== Ccnh Cyclin-H, Mus musculus ==

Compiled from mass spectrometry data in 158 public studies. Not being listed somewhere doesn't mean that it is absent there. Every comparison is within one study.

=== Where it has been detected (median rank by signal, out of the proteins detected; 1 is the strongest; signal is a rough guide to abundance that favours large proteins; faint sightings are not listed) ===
granulosa cells — no. 1000 of 3200 (1 study)
peritoneal exudate cells — no. 1700 of 4700 (1 study)
E0771 cells — no. 1900 of 6000 (1 study)
CGR8 cells — no. 2000 of 6000 (1 study)
gastruloids — no. 1900 of 5000 (1 study)
somites — no. 2300 of 7500 (1 study)
embryo — no. 2100 of 5700 (1 study)
anterior presomitic mesoderm — no. 2400 of 7500 (1 study)
retinal progenitor cells — no. 1900 of 4700 (1 study)
posterior presomitic mesoderm — no. 2500 of 7400 (1 study)
activated CD4+ T cells — no. 2000 of 4600 (2 studies, 1800 to 2300)
fetal liver HSPCs — no. 1700 of 3300 (1 study)
head — no. 2300 of 5800 (1 study)
MH22a cells — no. 2500 of 6300 (1 study)
activated splenocytes — no. 2300 of 5000 (1 study)
spermatogonia — no. 2500 of 5900 (2 studies, 2000 to 3000)
blood progenitor cells — no. 2900 of 8300 (1 study)
round spermatids — no. 2600 of 6100 (2 studies, 2400 to 2800)
embryonic stem cells — no. 2300 of 5100 (22 studies, middle half 1900 to 2800)
LLC cells — no. 2600 of 5500 (1 study)
spermatocytes — no. 3000 of 7000 (1 study)
Th2 cells — no. 3000 of 7200 (2 studies, 1900 to 4100)
CD8+ T cells — no. 2900 of 6800 (9 studies, middle half 2600 to 3100)
pluripotent stem cells — no. 3000 of 7000 (1 study)
embryonic cerebral cortex — no. 2700 of 5300 (1 study)
Hepa 1-6 cells — no. 2900 of 6100 (2 studies, 2800 to 3100)
activated B cells — no. 3300 of 7800 (2 studies, 2900 to 3800)
T cells — no. 3100 of 6800 (2 studies, 3000 to 3200)
pancreatic cancer organoids — no. 2700 of 5100 (1 study)
mIMCD3 cells — no. 2800 of 5400 (1 study)
pancreatic epithelial cells — no. 2800 of 5400 (1 study)
preCFU-E bone marrow progenitors — no. 2600 of 4400 (1 study)
pre-B cells — no. 2200 of 3100 (1 study)
immortalized macrophages — no. 2800 of 4900 (1 study)
CD4+ T cells — no. 3300 of 7100 (6 studies, 2600 to 4400)
BMA3.1A7 cells — no. 3000 of 5500 (1 study)
spinal cord neural stem cells — no. 3000 of 5400 (1 study)
BV-2 cells — no. 3200 of 6200 (3 studies, 1300 to 3400)
MutuDC cells — no. 3400 of 6400 (1 study)
Hoxb8 progenitor cells — no. 2900 of 4800 (1 study)
forebrain excitatory neurons — no. 2900 of 4700 (1 study)
embryo head — no. 3600 of 7400 (1 study)
preMegE bone marrow progenitors — no. 2800 of 4200 (1 study)
muscle stem cells — no. 3600 of 6900 (1 study)
spleen — no. 3900 of 8200 (4 studies, 3800 to 4400)
thymus — no. 3300 of 5800 (2 studies, 2500 to 4100)
Ba/F3 cells — no. 3200 of 5300 (2 studies, 2800 to 3600)
hematopoietic progenitor cells — no. 3500 of 6600 (1 study)
testis — no. 3700 of 7200 (5 studies, 2700 to 4200)
B cells — no. 3700 of 7000 (2 studies, 2900 to 4500)
NIH-3T3 cells — no. 3700 of 6800 (2 studies)
immortalized bone marrow-derived macrophages — no. 3400 of 5700 (2 studies, 3200 to 3600)
tenocytes — no. 3600 of 6200 (1 study)
lymph node T cells — no. 3800 of 7000 (1 study)
peritoneal mast cells — no. 3200 of 4700 (1 study)
podocytes — no. 4100 of 7400 (1 study)
embryonic fibroblasts — no. 3900 of 6600 (16 studies, middle half 3000 to 4200)
cortical neurons — no. 4000 of 6900 (1 study)
B16 cells — no. 3600 of 5600 (1 study)
liver — no. 4300 of 7900 (7 studies, 3800 to 5800)
bone marrow inflammatory monocytes — no. 4000 of 6700 (1 study)
Neuro-2a cells — no. 4200 of 7200 (2 studies, 3900 to 4500)
cytotoxic T cells — no. 4100 of 6700 (4 studies, 3000 to 4200)
colon — no. 4700 of 8700 (2 studies, 4300 to 5100)
B16-F10 cells — no. 4400 of 7400 (1 study)
small cell lung cancer cells — no. 3800 of 5700 (1 study)
primary myoblasts — no. 3900 of 6000 (1 study)
brown adipose tissue — no. 4600 of 7900 (1 study)
liver sinusoidal endothelial cells — no. 4200 of 6500 (1 study)
visceral adipose tissue — no. 4900 of 8700 (1 study)
IMG microglial cells — no. 4600 of 7700 (2 studies, 4200 to 5000)
bone marrow-derived macrophages — no. 4600 of 7800 (1 study)
fibroblasts — no. 4200 of 6400 (2 studies, 2800 to 5500)
LM3 cells — no. 4000 of 5800 (1 study)
primary neurons — no. 5000 of 9200 (1 study)
ovary — no. 4700 of 7900 (1 study)
subcutaneous adipose tissue — no. 5000 of 8700 (1 study)
RAW264.7 cells — no. 4300 of 6200 (1 study)
NSC-34 cells — no. 4400 of 6300 (1 study)
N9 microglia — no. 4400 of 6300 (1 study)
colon epithelial cells — no. 4900 of 7700 (1 study)
spinal cord macrophages — no. 5100 of 8400 (1 study)
microglia — no. 4900 of 7400 (3 studies, 4700 to 6600)
kidney — no. 5500 of 9400 (2 studies, 5400 to 5600)
spinal cord stem cell cultures — no. 5000 of 7700 (1 study)
brain — no. 5900 of 11000 (1 study)
lung — no. 5700 of 8800 (2 studies, 5500 to 5900)
hepatoma cells — no. 5700 of 8600 (1 study)
glomeruli — no. 6100 of 9700 (1 study)

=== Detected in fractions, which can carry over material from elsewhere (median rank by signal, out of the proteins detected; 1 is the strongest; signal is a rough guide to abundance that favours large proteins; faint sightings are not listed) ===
embryonic stem cells, nucleus — no. 1000 of 3600 (2 studies, 860 to 1200)
embryonic stem cells, chromatin — no. 1600 of 5700 (2 studies, 960 to 2200)

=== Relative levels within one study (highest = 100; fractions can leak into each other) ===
BV-2 cells 100, microglia 27, cultured microglia 5

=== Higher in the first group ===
LPS + IL-4 stimulation vs naive — primary B cells from mouse lymph nodes, activated in culture — 2.6-fold (n=3)
activated vs naive — primary B cells from mouse lymph nodes — 4.8-fold (n=3)
LPS and IL-4 (24 h) vs naive — CD19+ B cells sorted from lymph nodes of adult C57BL/6 mice — 2.1-fold (n=3)
anti-CD40 (40 h) vs naive — B cells purified from lymph nodes of adult C57BL/6 mice — 1.5-fold (n=3)
anti-CD40 + IL-4 (40 h) vs naive — B cells purified from lymph nodes of adult C57BL/6 mice — 3-fold (n=3)
anti-IgM (40 h) vs naive — B cells purified from lymph nodes of adult C57BL/6 mice — 3.4-fold (n=3)
anti-IgM + anti-CD40 (40 h) vs naive — B cells purified from lymph nodes of adult C57BL/6 mice — 4.1-fold (n=3); this study has 2 more such comparisons
CD3/CD28 stimulation for 48 h vs not stimulated, Foxk1 knockout — CD8+ T cells from wild-type mice — 1.9-fold (n=4)
day 3 vs day 0 of reprogramming, wild-type — mouse embryonic fibroblasts and early iPSC colonies during reprogramming with Yamanaka factors — 1.5-fold (n=3)
day 3 vs day 0 of reprogramming, CYLD-deficient — mouse embryonic fibroblasts and early iPSC colonies during reprogramming with Yamanaka factors — 1.8-fold (n=3)
Pkp2 conditional knockout vs control — right ventricle of mice — 1.4-fold (n=5)

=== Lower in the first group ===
Myc knockout vs control — splenic follicular B cells from mice, sorted and activated in culture with anti-IgM and IL-4 for 24 h — 1.7-fold (n=3)
4 weeks vs 1 week of age — brain of C57BL/6J mice — 1.5-fold (n=9)
Ant2 knockout vs wild type — CD8 T cells from spleen of mice — quantified only in Wild type (n=5)
day 4 neutrophils vs day 0 progenitors, control cells — neutrophils differentiated from mouse Hoxb8 cells for 4 days vs mouse Hoxb8 cell-derived progenitors, before differentiation — 3.7-fold (n=3)
ethanol vs untreated, in wild-type cells — mouse kidney medullary (KM) cells — quantified only in WT untreated (n=3)
hepatocyte Tsc1 knockout with RagA GTP vs wild type — livers of adult female mice after 24 h fasting — 1.4-fold (n=4)
tirapazamine-resistant subline (kept in 5 µM tirapazamine) vs parental line — mouse MH22a hepatoma cells — 1.5-fold (n=3)
postnatal day 15 vs day 10 — oocytes isolated from mouse ovaries — quantified only in P10 (n=6)

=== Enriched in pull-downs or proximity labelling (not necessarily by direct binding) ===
10 µM sterculic acid vs vehicle, no LPS — streptavidin pull-downs of biotin-tetrazine clicked proteins from mouse DC2.4 dendritic cells — 2-fold (n=3)